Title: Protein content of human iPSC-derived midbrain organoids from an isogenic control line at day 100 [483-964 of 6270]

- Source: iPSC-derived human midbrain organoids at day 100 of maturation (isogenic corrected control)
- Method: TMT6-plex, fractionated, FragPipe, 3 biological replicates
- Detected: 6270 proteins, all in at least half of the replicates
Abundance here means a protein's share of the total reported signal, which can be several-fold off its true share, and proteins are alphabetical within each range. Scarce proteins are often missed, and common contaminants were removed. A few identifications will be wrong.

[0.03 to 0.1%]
symbol,description
ACAT1,"Acetyl-CoA acetyltransferase, mitochondrial"
ACAT2,"Acetyl-CoA acetyltransferase, cytosolic"
ACO1,Cytoplasmic aconitate hydratase
ACOT7,Cytosolic acyl coenzyme A thioester hydrolase
ACSL4,Long-chain-fatty-acid--CoA ligase 4
ACTN2,Alpha-actinin-2
ACTR3,Actin-related protein 3
ADAMTS16,A disintegrin and metalloproteinase with thrombospondin motifs 16
ADAMTSL1,ADAMTS-like protein 1
ADD3,Gamma-adducin
AFG3L2,Mitochondrial inner membrane m-AAA protease component AFG3L2
AHSA1,Activator of 90 kDa heat shock protein ATPase homolog 1
AIFM1,"Apoptosis-inducing factor 1, mitochondrial"
AKR1B1,Aldo-keto reductase family 1 member B1
ALCAM,CD166 antigen
ALDH18A1,Delta-1-pyrroline-5-carboxylate synthase
ALDH1B1,"Aldehyde dehydrogenase X, mitochondrial"
ALDH5A1,"Succinate-semialdehyde dehydrogenase, mitochondrial"
ALDH6A1,"Methylmalonate-semialdehyde/malonate-semialdehyde dehydrogenase [acylating], mitochondrial"
ALDH7A1,Alpha-aminoadipic semialdehyde dehydrogenase
ALDH9A1,4-trimethylaminobutyraldehyde dehydrogenase
AMPD2,AMP deaminase 2
ANP32A,Acidic leucine-rich nuclear phosphoprotein 32 family member A
ANXA4,Annexin A4
AP2M1,AP-2 complex subunit mu
AP3B1,AP-3 complex subunit beta-1
APMAP,Adipocyte plasma membrane-associated protein
APPL1,DCC-interacting protein 13-alpha
ARHGAP1,Rho GTPase-activating protein 1
ARPC1A,Actin-related protein 2/3 complex subunit 1A
ARPC1B,Actin-related protein 2/3 complex subunit 1B
ASPH,Aspartyl/asparaginyl beta-hydroxylase
ASPN,Asporin
ASS1,Argininosuccinate synthase
ATAD3A,ATPase family AAA domain-containing protein 3A
ATP6V1B2,"V-type proton ATPase subunit B, brain isoform"
ATP6V1E1,V-type proton ATPase subunit E 1
BCLAF1,Bcl-2-associated transcription factor 1
BGN,Biglycan
BIN1,Myc box-dependent-interacting protein 1
BSG,Basigin
BZW2,eIF5-mimic protein 1
CACNA2D1,Voltage-dependent calcium channel subunit alpha-2/delta-1
CAPN1,Calpain-1 catalytic subunit
CASK,Peripheral plasma membrane protein CASK
CAST,Calpastatin
CEP170,Centrosomal protein of 170 kDa
CFH,Complement factor H
CHD4,Chromodomain-helicase-DNA-binding protein 4
CHMP4B,Charged multivesicular body protein 4b
CIRBP,Cold-inducible RNA-binding protein
CKB,Creatine kinase B-type
CKM,Creatine kinase M-type
CLASP2,CLIP-associating protein 2
CNDP2,Cytosolic non-specific dipeptidase
COL4A2,Collagen alpha-2(IV) chain
COL5A1,Collagen alpha-1(V) chain
COL5A2,Collagen alpha-2(V) chain
CTNNB1,Catenin beta-1
CTNND1,Catenin delta-1
CTSD,Cathepsin D
DAG1,Dystroglycan 1
DBNL,Drebrin-like protein
DBT,"Lipoamide acyltransferase component of branched-chain alpha-keto acid dehydrogenase complex, mitochondrial"
DDOST,Dolichyl-diphosphooligosaccharide--protein glycosyltransferase 48 kDa subunit
DDX3X,ATP-dependent RNA helicase DDX3X
DHX15,ATP-dependent RNA helicase DHX15
DIP2B,Disco-interacting protein 2 homolog B
DNAJB1,DnaJ homolog subfamily B member 1
DOCK7,Dedicator of cytokinesis protein 7
DSTN,Destrin
DYNC1I2,Cytoplasmic dynein 1 intermediate chain 2
DYNC1LI2,Cytoplasmic dynein 1 light intermediate chain 2
EEF1A2,Elongation factor 1-alpha 2
EIF2S1,Eukaryotic translation initiation factor 2 subunit 1
EIF2S2,Eukaryotic translation initiation factor 2 subunit 2
EIF4A3,Eukaryotic initiation factor 4A-III
EIF4B,Eukaryotic translation initiation factor 4B
EIF4G2,Eukaryotic translation initiation factor 4 gamma 2
EPB41L1,Band 4.1-like protein 1
ETFA,"Electron transfer flavoprotein subunit alpha, mitochondrial"
FARP1,"FERM, ARHGEF and pleckstrin domain-containing protein 1"
FERMT2,Fermitin family homolog 2
FKBP3,Peptidyl-prolyl cis-trans isomerase FKBP3
FUS,RNA-binding protein FUS
GFPT1,Glutamine--fructose-6-phosphate aminotransferase [isomerizing] 1
GFRA1,GDNF family receptor alpha-1
GMPS,GMP synthase [glutamine-hydrolyzing]
GNB1,Guanine nucleotide-binding protein G(I)/G(S)/G(T) subunit beta-1
GOLGA3,Golgin subfamily A member 3
GOLGB1,Golgin subfamily B member 1
GOT1,"Aspartate aminotransferase, cytoplasmic"
GPD2,"Glycerol-3-phosphate dehydrogenase, mitochondrial"
GSPT1,Eukaryotic peptide chain release factor GTP-binding subunit ERF3A
H1-0,Histone H1.0
HARS1,"Histidine--tRNA ligase, cytoplasmic"
HDGFL2,Hepatoma-derived growth factor-related protein 2
HK2,Hexokinase-2
HMGB2,High mobility group protein B2
HNRNPAB,Heterogeneous nuclear ribonucleoprotein A/B
HNRNPUL1,Heterogeneous nuclear ribonucleoprotein U-like protein 1
HSPA12A,Heat shock 70 kDa protein 12A
HSPH1,Heat shock protein 105 kDa
IFI16,Gamma-interferon-inducible protein 16
IGF2BP2,Insulin-like growth factor 2 mRNA-binding protein 2
ITGAV,Integrin alpha-V
KARS1,Lysine--tRNA ligase
KHDRBS1,"KH domain-containing, RNA-binding, signal transduction-associated protein 1"
KHSRP,Far upstream element-binding protein 2
KIF2A,Kinesin-like protein KIF2A
KIF5C,Kinesin heavy chain isoform 5C
KLHL41,Kelch-like protein 41
LAP3,Cytosol aminopeptidase
LIMA1,LIM domain and actin-binding protein 1
LOXL2,Lysyl oxidase homolog 2
LPL,Lipoprotein lipase
MAPRE1,Microtubule-associated protein RP/EB family member 1
MARS1,"Methionine--tRNA ligase, cytoplasmic"
MAT2A,S-adenosylmethionine synthase isoform type-2
MATN1,Matrilin-1
MATN2,Matrilin-2
MATN3,Matrilin-3
MATN4,Matrilin-4
MBP,Myelin basic protein
MCAM,Cell surface glycoprotein MUC18
MYH14,Myosin-14
MYH7,Myosin-7
MYL12B,Myosin regulatory light chain 12B
MYO1B,Unconventional myosin-Ib
MYO1C,Unconventional myosin-Ic
NAA15,"N-alpha-acetyltransferase 15, NatA auxiliary subunit"
NARS1,"Asparagine--tRNA ligase, cytoplasmic"
NCKAP1,Nck-associated protein 1
NOMO1,BOS complex subunit NOMO1
NSFL1C,NSFL1 cofactor p47
NUDC,Nuclear migration protein nudC
OBSCN,Obscurin
OGA,Protein O-GlcNAcase
OGDH,2-oxoglutarate dehydrogenase complex component E1
OGN,Mimecan
OLFML3,Olfactomedin-like protein 3
OPA1,"Dynamin-like GTPase OPA1, mitochondrial"
OXCT1,"Succinyl-CoA:3-ketoacid coenzyme A transferase 1, mitochondrial"
PA2G4,Proliferation-associated protein 2G4
PAICS,Bifunctional phosphoribosylaminoimidazole carboxylase/phosphoribosylaminoimidazole succinocarboxamide synthetase
PALM,Paralemmin-1
PALM2AKAP2,PALM2-AKAP2 fusion protein
PDS5B,Sister chromatid cohesion protein PDS5 homolog B
PFKL,"ATP-dependent 6-phosphofructokinase, liver type"
PFN1,Profilin-1
PHB1,Prohibitin 1
POR,NADPH--cytochrome P450 reductase
PPA1,Inorganic pyrophosphatase
PPP1R7,Protein phosphatase 1 regulatory subunit 7
PPP2R1A,Serine/threonine-protein phosphatase 2A 65 kDa regulatory subunit A alpha isoform
PRDX1,Peroxiredoxin-1
PREP,Prolyl endopeptidase
PRKAR2A,cAMP-dependent protein kinase type II-alpha regulatory subunit
PRKCA,Protein kinase C alpha type
PRPS1,Ribose-phosphate pyrophosphokinase 1
PSMA4,Proteasome subunit alpha type-4
PSMC4,26S proteasome regulatory subunit 6B
PSMC5,26S proteasome regulatory subunit 8
PSMD12,26S proteasome non-ATPase regulatory subunit 12
PSMD13,26S proteasome non-ATPase regulatory subunit 13
PSMD6,26S proteasome non-ATPase regulatory subunit 6
PSME2,Proteasome activator complex subunit 2
PTPN11,Tyrosine-protein phosphatase non-receptor type 11
PXDN,Peroxidasin homolog
QARS1,Glutamine--tRNA ligase
RAB11B,Ras-related protein Rab-11B
RAB14,Ras-related protein Rab-14
RAB6A,Ras-related protein Rab-6A
RALA,Ras-related protein Ral-A
RAN,GTP-binding nuclear protein Ran
RBM14,RNA-binding protein 14
RCC2,Protein RCC2
RCN1,Reticulocalbin-1
RECQL,ATP-dependent DNA helicase Q1
RNH1,Ribonuclease inhibitor
RO60,RNA-binding protein RO60
ROCK2,Rho-associated protein kinase 2
RPA1,Replication protein A 70 kDa DNA-binding subunit
RPL10,Large ribosomal subunit protein uL16
RPL17,Large ribosomal subunit protein uL22
RPL21,Large ribosomal subunit protein eL21
RPL26,Large ribosomal subunit protein uL24
RPL28,Large ribosomal subunit protein eL28
RPL5,Large ribosomal subunit protein uL18
RPL6,Large ribosomal subunit protein eL6
RPL7A,Large ribosomal subunit protein eL8
RPL8,Large ribosomal subunit protein uL2
RPL9,Large ribosomal subunit protein uL6
RPS13,Small ribosomal subunit protein uS15
RPS23,Small ribosomal subunit protein uS12
RPS5,Small ribosomal subunit protein uS7
RPS6,Small ribosomal subunit protein eS6
RPS6KA3,Ribosomal protein S6 kinase alpha-3
RPS8,Small ribosomal subunit protein eS8
RPS9,Small ribosomal subunit protein uS4
RTN1,Reticulon-1
RUVBL2,RuvB-like 2
SAFB,Scaffold attachment factor B1
SAMM50,Sorting and assembly machinery component 50 homolog
SDHA,"Succinate dehydrogenase [ubiquinone] flavoprotein subunit, mitochondrial"
SDHB,"Succinate dehydrogenase [ubiquinone] iron-sulfur subunit, mitochondrial"
SEC22B,Vesicle-trafficking protein SEC22b
SEC23A,Protein transport protein Sec23A
SEPTIN5,Septin-5
SERBP1,SERPINE1 mRNA-binding protein 1
SF3A1,Splicing factor 3A subunit 1
SF3B3,Splicing factor 3B subunit 3
SH3PXD2B,SH3 and PX domain-containing protein 2B
SLC25A11,Mitochondrial 2-oxoglutarate/malate carrier protein
SLC25A12,"Electrogenic aspartate/glutamate antiporter SLC25A12, mitochondrial"
SMS,Spermine synthase
SNX6,Sorting nexin-6
SPON1,Spondin-1
SPTBN2,"Spectrin beta chain, non-erythrocytic 2"
SRP72,Signal recognition particle subunit SRP72
SRRT,Serrate RNA effector molecule homolog
ST13,Hsc70-interacting protein
STAT3,Signal transducer and activator of transcription 3
SUCLA2,"Succinate--CoA ligase [ADP-forming] subunit beta, mitochondrial"
TBL2,Transducin beta-like protein 2
TCOF1,Treacle protein
TCP1,T-complex protein 1 subunit alpha
TFAM,"Transcription factor A, mitochondrial"
TFRC,Transferrin receptor protein 1
TGFBI,Transforming growth factor-beta-induced protein ig-h3
THBS1,Thrombospondin-1
THRAP3,Thyroid hormone receptor-associated protein 3
TNKS1BP1,182 kDa tankyrase-1-binding protein
TPM1,Tropomyosin alpha-1 chain
TXNRD1,"Thioredoxin reductase 1, cytoplasmic"
UBTF,Nucleolar transcription factor 1
UCHL1,Ubiquitin carboxyl-terminal hydrolase isozyme L1
UGDH,UDP-glucose 6-dehydrogenase
UQCRC1,"Cytochrome b-c1 complex subunit 1, mitochondrial"
USO1,General vesicular transport factor p115
USP47,Ubiquitin carboxyl-terminal hydrolase 47
USP5,Ubiquitin carboxyl-terminal hydrolase 5
USP9X,Ubiquitin carboxyl-terminal hydrolase 9X
VDAC3,Non-selective voltage-gated ion channel VDAC3
VWA1,von Willebrand factor A domain-containing protein 1
XPNPEP1,Xaa-Pro aminopeptidase 1
XPO1,Exportin-1
ZC2HC1A,Zinc finger C2HC domain-containing protein 1A

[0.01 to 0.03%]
symbol,name
ABCE1,ATP-binding cassette sub-family E member 1
ACAA2,"3-ketoacyl-CoA thiolase, mitochondrial"
ACACA,Acetyl-CoA carboxylase 1
ACSL3,Fatty acid CoA ligase Acsl3
ACTR2,Actin-related protein 2
ADD1,Alpha-adducin
ADK,Adenosine kinase
AGFG1,Arf-GAP domain and FG repeat-containing protein 1
AGL,Glycogen debranching enzyme
AHCYL1,S-adenosylhomocysteine hydrolase-like protein 1
AKR1A1,Aldo-keto reductase family 1 member A1
AKR7A2,Aflatoxin B1 aldehyde reductase member 2
ALDH2,"Aldehyde dehydrogenase, mitochondrial"
ANXA11,Annexin A11
ANXA7,Annexin A7
APEX1,DNA repair nuclease/redox regulator APEX1
APP,Amyloid-beta precursor protein
ARPC4,Actin-related protein 2/3 complex subunit 4
ASMTL,Probable bifunctional dTTP/UTP pyrophosphatase/methyltransferase protein
ATL3,Atlastin-3
ATP5IF1,"ATPase inhibitor, mitochondrial"
ATP6V1C1,V-type proton ATPase subunit C 1
BLMH,Bleomycin hydrolase
BTF3L4,Transcription factor BTF3 homolog 4
BZW1,eIF5-mimic protein 2
CACYBP,Calcyclin-binding protein
CALU,Calumenin
CAPN2,Calpain-2 catalytic subunit
CAPRIN1,Caprin-1
CAPZA1,F-actin-capping protein subunit alpha-1
CARS1,"Cysteine--tRNA ligase, cytoplasmic"
CAT,Catalase
CBR1,Carbonyl reductase [NADPH] 1
CCAR2,Cell cycle and apoptosis regulator protein 2
CDC37,Hsp90 co-chaperone Cdc37
CKMT1A,"Creatine kinase U-type, mitochondrial"
CLASP1,CLIP-associating protein 1
CNN3,Calponin-3
CNTNAP1,Contactin-associated protein 1
COL11A2,Collagen alpha-2(XI) chain
COL15A1,Collagen alpha-1(XV) chain
COL4A1,Collagen alpha-1(IV) chain
COPS2,COP9 signalosome complex subunit 2
CORO1B,Coronin-1B
CRABP2,Cellular retinoic acid-binding protein 2
CROCC,Rootletin
CTPS2,CTP synthase 2
CUL3,Cullin-3
CUL5,Cullin-5
DCLK1,Serine/threonine-protein kinase DCLK1
DCXR,L-xylulose reductase
DDX19A,ATP-dependent RNA helicase DDX19A
DDX5,Probable ATP-dependent RNA helicase DDX5
DEK,Protein DEK
DLAT,"Dihydrolipoyllysine-residue acetyltransferase component of pyruvate dehydrogenase complex, mitochondrial"
DNAJC3,DnaJ homolog subfamily C member 3
DNM1,Dynamin-1
DNPEP,Aspartyl aminopeptidase
DOCK1,Dedicator of cytokinesis protein 1
EHD1,EH domain-containing protein 1
EIF2S3,Eukaryotic translation initiation factor 2 subunit 3
EIF3B,Eukaryotic translation initiation factor 3 subunit B
EIF3G,Eukaryotic translation initiation factor 3 subunit G
EIF5,Eukaryotic translation initiation factor 5
EIF5B,Eukaryotic translation initiation factor 5B
EMILIN3,EMILIN-3
ENO3,Beta-enolase
ERC1,ELKS/Rab6-interacting/CAST family member 1
ERLIN2,Erlin-2
ERO1A,ERO1-like protein alpha
ERP44,Endoplasmic reticulum resident protein 44
ESD,S-formylglutathione hydrolase
ETFB,Electron transfer flavoprotein subunit beta
FABP3,"Fatty acid-binding protein, heart"
FARSA,Phenylalanine--tRNA ligase alpha subunit
FKBP5,Peptidyl-prolyl cis-trans isomerase FKBP5
FKBP9,Peptidyl-prolyl cis-trans isomerase FKBP9
FN3KRP,Ketosamine-3-kinase
FTL,Ferritin light chain
FXR1,RNA-binding protein FXR1
G6PD,Glucose-6-phosphate 1-dehydrogenase
GAA,Lysosomal alpha-glucosidase
GATD3B,"Putative glutamine amidotransferase-like class 1 domain-containing protein 3B, mitochondrial"
GBF1,Golgi-specific brefeldin A-resistance guanine nucleotide exchange factor 1
GLS,"Glutaminase kidney isoform, mitochondrial"
GMDS,"GDP-mannose 4,6 dehydratase"
GSS,Glutathione synthetase
GSTO1,Glutathione S-transferase omega-1
GTF2I,General transcription factor II-I
H2AC21,Histone H2A type 2-B
H2BC26,Histone H2B type 3-B
H6PD,GDH/6PGL endoplasmic bifunctional protein
HAPLN1,Hyaluronan and proteoglycan link protein 1
HGF,Hepatocyte growth factor
HGS,Hepatocyte growth factor-regulated tyrosine kinase substrate
HIP1,Huntingtin-interacting protein 1
HMGCS1,"Hydroxymethylglutaryl-CoA synthase, cytoplasmic"
HNRNPDL,Heterogeneous nuclear ribonucleoprotein D-like
IGFBP5,Insulin-like growth factor-binding protein 5
ILF2,Interleukin enhancer-binding factor 2
ILK,Scaffold protein ILK
ILVBL,2-hydroxyacyl-CoA lyase 2
IQGAP2,Ras GTPase-activating-like protein IQGAP2
ISYNA1,Inositol-3-phosphate synthase 1
ITGA6,Integrin alpha-6
ITGA7,Integrin alpha-7
KCTD12,BTB/POZ domain-containing protein KCTD12
LARP1,La-related protein 1
LETM1,Mitochondrial proton/calcium exchanger protein
LGALS3BP,Galectin-3-binding protein
LIMS1,LIM and senescent cell antigen-like-containing domain protein 1
LRPAP1,Alpha-2-macroglobulin receptor-associated protein
LRRC17,Leucine-rich repeat-containing protein 17
LRRC47,Leucine-rich repeat-containing protein 47
LTA4H,Leukotriene A-4 hydrolase
LTBP4,Latent-transforming growth factor beta-binding protein 4
MAGED2,Melanoma-associated antigen D2
MAOB,Amine oxidase [flavin-containing] B
MAPK1,Mitogen-activated protein kinase 1
MAPK3,Mitogen-activated protein kinase 3
ME2,"NAD-dependent malic enzyme, mitochondrial"
MFGE8,Lactadherin
MTCH2,Mitochondrial carrier homolog 2
MVP,Major vault protein
MYEF2,Myelin expression factor 2
NACA,"Nascent polypeptide-associated complex subunit alpha, muscle-specific form"
NAMPT,Nicotinamide phosphoribosyltransferase
NANS,N-acetylneuraminate-9-phosphate synthase
NCAM2,Neural cell adhesion molecule 2
NDUFS1,"NADH-ubiquinone oxidoreductase 75 kDa subunit, mitochondrial"
NFKB2,Nuclear factor NF-kappa-B p100 subunit
NIBAN2,Protein Niban 2
NOP58,Nucleolar protein 58
NQO1,NAD(P)H dehydrogenase [quinone] 1
OAT,"Ornithine aminotransferase, mitochondrial"
OLFML1,Olfactomedin-like protein 1
P3H1,Prolyl 3-hydroxylase 1
P4HA2,Prolyl 4-hydroxylase subunit alpha-2
PABPC4,Polyadenylate-binding protein 4
PACSIN2,Protein kinase C and casein kinase substrate in neurons protein 2
PAPSS2,Bifunctional 3'-phosphoadenosine 5'-phosphosulfate synthase 2
PARK7,Parkinson disease protein 7
PDAP1,28 kDa heat- and acid-stable phosphoprotein
PDGFRL,Platelet-derived growth factor receptor-like protein
PDHA1,"Pyruvate dehydrogenase E1 component subunit alpha, somatic form, mitochondrial"
PDPR,"Pyruvate dehydrogenase phosphatase regulatory subunit, mitochondrial"
PGM2,Phosphopentomutase
PGM2L1,"Glucose 1,6-bisphosphate synthase"
PGM3,Phosphoacetylglucosamine mutase
PITPNA,Phosphatidylinositol transfer protein alpha isoform
PLOD3,Multifunctional procollagen lysine hydroxylase and glycosyltransferase LH3
PML,Protein PML
PNN,Pinin
PPA2,"Inorganic pyrophosphatase 2, mitochondrial"
PPIA,Peptidyl-prolyl cis-trans isomerase A
PPID,Peptidyl-prolyl cis-trans isomerase D
PPP1R12A,Protein phosphatase 1 regulatory subunit 12A
PPP5C,Serine/threonine-protein phosphatase 5
PRDX6,Peroxiredoxin-6
PREPL,Prolyl endopeptidase-like
PRPF19,Pre-mRNA-processing factor 19
PRPF6,Pre-mRNA-processing factor 6
PRPSAP2,Phosphoribosyl pyrophosphate synthase-associated protein 2
PSMA2,Proteasome subunit alpha type-2
PSMB1,Proteasome subunit beta type-1
PSMB5,Proteasome subunit beta type-5
PSMC6,26S proteasome regulatory subunit 10B
PSMD4,26S proteasome non-ATPase regulatory subunit 4
PSMD7,26S proteasome non-ATPase regulatory subunit 7
PSMD8,26S proteasome non-ATPase regulatory subunit 8
PSPC1,Paraspeckle component 1
PTGFRN,Prostaglandin F2 receptor negative regulator
PTPA,Serine/threonine-protein phosphatase 2A activator
PTPN23,Tyrosine-protein phosphatase non-receptor type 23
PURA,Transcriptional activator protein Pur-alpha
PURB,Transcriptional regulator protein Pur-beta
PYGL,"Glycogen phosphorylase, liver form"
RAB2A,Ras-related protein Rab-2A
RABEP1,Rab GTPase-binding effector protein 1
RABGAP1,Rab GTPase-activating protein 1
RAI14,Ankycorbin
RHEB,GTP-binding protein Rheb
RPL18A,Large ribosomal subunit protein eL20
RPL19,Large ribosomal subunit protein eL19
RPL30,Large ribosomal subunit protein eL30
RPL31,Large ribosomal subunit protein eL31
RPL37A,Large ribosomal subunit protein eL43
SACM1L,Phosphatidylinositol-3-phosphatase SAC1
SAP18,Histone deacetylase complex subunit SAP18
SBDS,Ribosome maturation protein SBDS
SCARB2,Lysosome membrane protein 2
SEC24C,Protein transport protein Sec24C
SEPTIN3,Neuronal-specific septin-3
SERPINB9,Serpin B9
SHTN1,Shootin-1
SLC3A2,Amino acid transporter heavy chain SLC3A2
SLC44A2,Choline transporter-like protein 2
SMARCA5,SWI/SNF-related matrix-associated actin-dependent regulator of chromatin subfamily A member 5
SMCHD1,Structural maintenance of chromosomes flexible hinge domain-containing protein 1
SNRPD2,Small nuclear ribonucleoprotein Sm D2
SNTB2,Beta-2-syntrophin
SNX2,Sorting nexin-2
SNX5,Sorting nexin-5
SRSF1,Serine/arginine-rich splicing factor 1
SRSF3,Serine/arginine-rich splicing factor 3
SRSF4,Serine/arginine-rich splicing factor 4
SSC5D,Soluble scavenger receptor cysteine-rich domain-containing protein SSC5D
STT3A,Dolichyl-diphosphooligosaccharide--protein glycosyltransferase subunit STT3A
STX1B,Syntaxin-1B
SUCLG2,"Succinate--CoA ligase [GDP-forming] subunit beta, mitochondrial"
SVEP1,"Sushi, von Willebrand factor type A, EGF and pentraxin domain-containing protein 1"
SYNCRIP,Heterogeneous nuclear ribonucleoprotein Q
SYNE1,Nesprin-1
TARDBP,TAR DNA-binding protein 43
TH,Tyrosine 3-monooxygenase
TIMM44,Mitochondrial import inner membrane translocase subunit TIM44
TMED7,Transmembrane emp24 domain-containing protein 7
TMED9,Transmembrane emp24 domain-containing protein 9
TMEM43,Transmembrane protein 43
TNPO1,Transportin-1
TP53BP1,TP53-binding protein 1
TPT1,Translationally-controlled tumor protein
TRA2B,Transformer-2 protein homolog beta
TRIM2,Tripartite motif-containing protein 2
TRIM47,E3 ubiquitin-protein ligase TRIM47
TUBA4A,Tubulin alpha-4A chain
TXNDC5,Thioredoxin domain-containing protein 5
UACA,Uveal autoantigen with coiled-coil domains and ankyrin repeats
UBA6,Ubiquitin-like modifier-activating enzyme 6
UFL1,E3 UFM1-protein ligase 1
UPF1,Regulator of nonsense transcripts 1
USP14,Ubiquitin carboxyl-terminal hydrolase 14
VAPA,Vesicle-associated membrane protein-associated protein A
XPO7,Exportin-7